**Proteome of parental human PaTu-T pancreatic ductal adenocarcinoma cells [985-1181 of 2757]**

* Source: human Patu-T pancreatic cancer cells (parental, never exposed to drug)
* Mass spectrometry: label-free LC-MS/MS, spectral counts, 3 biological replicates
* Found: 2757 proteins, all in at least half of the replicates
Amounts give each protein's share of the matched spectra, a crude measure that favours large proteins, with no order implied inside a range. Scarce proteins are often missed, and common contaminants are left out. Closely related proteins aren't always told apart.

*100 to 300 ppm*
* ABHD10 [Q9NUJ1]
* ACADVL [P49748]
* ADRM1 [Q16186]
* ADSL [P30566]
* AFG3L2 [Q9Y4W6]
* ALCAM [Q13740]
* ALDH3A2 [P51648]
* ANP32A [P39687]
* ANXA11 [P50995]
* ANXA7 [P20073]
* ARCN1 [P48444]
* ARL1 [P40616]
* ASMTL [O95671]
* ATL3 [Q6DD88]
* ATP5F1C [P36542]
* ATP5MF [P56134]
* ATXN10 [Q9UBB4]
* BPNT1 [O95861]
* CAPG [P40121]
* CAPN1 [P07384]
* CAPZA2 [P47755]
* CASP8 [Q14790]
* CBX1 [P83916]
* CCDC47 [Q96A33]
* CDC42 [P60953]
* CMPK1 [P30085]
* CNPY2 [Q9Y2B0]
* COPS2 [P61201]
* COPZ1 [P61923]
* CRKL [P46109]
* CSNK2B [P67870]
* CSTB [P04080]
* CSTF3 [Q12996]
* CYB5B [O43169]
* DCPS [Q96C86]
* DCTD [P32321]
* DDAH1 [O94760]
* DDX27 [Q96GQ7]
* DDX54 [Q8TDD1]
* DFFA [O00273]
* DHX38 [Q92620]
* DIS3 [Q9Y2L1]
* DNAJC13 [O75165]
* DNAJC9 [Q8WXX5]
* DYNLL1 [P63167]
* ECI2 [O75521]
* EEF1A2 [Q05639]
* EIF2B4 [Q9UI10]
* ELP1 [O95163]
* EMD [P50402]
* EMG1 [Q92979]
* FKBP3 [Q00688]
* G3BP2 [Q9UN86]
* GGH [Q92820]
* GIGYF2 [Q6Y7W6]
* GOLGA3 [Q08378]
* GPS1 [Q13098]
* GTF2F1 [P35269]
* H1-10 [Q92522]
* HAT1 [O14929]
* HINT1 [P49773]
* HM13 [Q8TCT9]
* HMGB2 [P26583]
* HMGN5 [P82970]
* HSPA13 [P48723]
* IDH3B [O43837]
* IDI1 [Q13907]
* IST1 [P53990]
* JPT1 [Q9UK76]
* JPT2 [Q9H910]
* KDM1A [O60341]
* KIF11 [P52732]
* KIF2C [Q99661]
* KPNA4 [O00629]
* LACTB2 [Q53H82]
* LASP1 [Q14847]
* LEMD3 [Q9Y2U8]
* LETM1 [O95202]
* LUC7L2 [Q9Y383]
* LUC7L3 [O95232]
* MACROH2A2 [Q9P0M6]
* MAP2K3 [P46734]
* MAPK1 [P28482]
* MAT2A [P31153]
* MAT2B [Q9NZL9]
* MCTS1 [Q9ULC4]
* MOGS [Q13724]
* MRPL44 [Q9H9J2]
* MTA2 [O94776]
* MTAP [Q13126]
* MYO6 [Q9UM54]
* NAXE [Q8NCW5]
* NDRG3 [Q9UGV2]
* NIBAN1 [Q9BZQ8]
* NME1 [P15531]
* NOC3L [Q8WTT2]
* NOL11 [Q9H8H0]
* NOLC1 [Q14978]
* NOP2 [P46087]
* NOSIP [Q9Y314]
* NRDC [O43847]
* NSDHL [Q15738]
* NUP62 [P37198]
* PABPC4 [Q13310]
* PAFAH1B1 [P43034]
* PAIP1 [Q9H074]
* PAPOLA [P51003]
* PARVA [Q9NVD7]
* PDCD10 [Q9BUL8]
* PDCD6 [O75340]
* PDE12 [Q6L8Q7]
* PFKM [P08237]
* PHF3 [Q92576]
* PITPNB [P48739]
* PKN2 [Q16513]
* PLAA [Q9Y263]
* POLR1C [O15160]
* PPME1 [Q9Y570]
* PPT1 [P50897]
* PRDX2 [P32119]
* PRDX4 [Q13162]
* PRPF4 [O43172]
* PRPF40A [O75400]
* PSMA3 [P25788]
* PSME2 [Q9UL46]
* PSME3 [P61289]
* PTGES3 [Q15185]
* PTPN23 [Q9H3S7]
* PUM3 [Q15397]
* PYCR1 [P32322]
* RAB32 [Q13637]
* RAB5A [P20339]
* RAD21 [O60216]
* RAE1 [P78406]
* RB1 [P06400]
* RBBP7 [Q16576]
* RBMS2 [Q15434]
* REXO2 [Q9Y3B8]
* RFC1 [P35251]
* RFC5 [P40937]
* RHOT2 [Q8IXI1]
* RPA2 [P15927]
* RPL13 [P26373]
* RPL14 [P50914]
* RPL15 [P61313]
* RPL23A [P62750]
* RPS19 [P39019]
* SCP2 [P22307]
* SCRIB [Q14160]
* SEC63 [Q9UGP8]
* SEH1L [Q96EE3]
* SEPTIN11 [Q9NVA2]
* SET [Q01105]
* SHMT1 [P34896]
* SLC25A11 [Q02978]
* SMAP [O00193]
* SMARCC2 [Q8TAQ2]
* SNRPD2 [P62316]
* SNW1 [Q13573]
* SNX2 [O60749]
* SRRT [Q9BXP5]
* SRSF2 [Q01130]
* SSBP1 [Q04837]
* SUCLG1 [P53597]
* SUN1 [O94901]
* SUPT5H [O00267]
* TBC1D5 [Q92609]
* TBCB [Q99426]
* TIMM50 [Q3ZCQ8]
* TMED10 [P49755]
* TMED9 [Q9BVK6]
* TOMM40 [O96008]
* TPM4 [P67936]
* TRIP6 [Q15654]
* TRMT6 [Q9UJA5]
* TSFM [P43897]
* TSR1 [Q2NL82]
* TTLL12 [Q14166]
* TWF1 [Q12792]
* TXNL1 [O43396]
* UBA6 [A0AVT1]
* UBE2D3/UBE2D2 [P61077]
* UBE2L3 [P68036]
* UBXN4 [Q92575]
* UCHL3 [P15374]
* UFL1 [O94874]
* USP39 [Q53GS9]
* UTP14A [Q9BVJ6]
* UTP18 [Q9Y5J1]
* VAPA [Q9P0L0]
* VASP [P50552]
* VRK1 [Q99986]
* WDR3 [Q9UNX4]
* WDR75 [Q8IWA0]
* XPO7 [Q9UIA9]
* YWHAH [Q04917]
* ZW10 [O43264]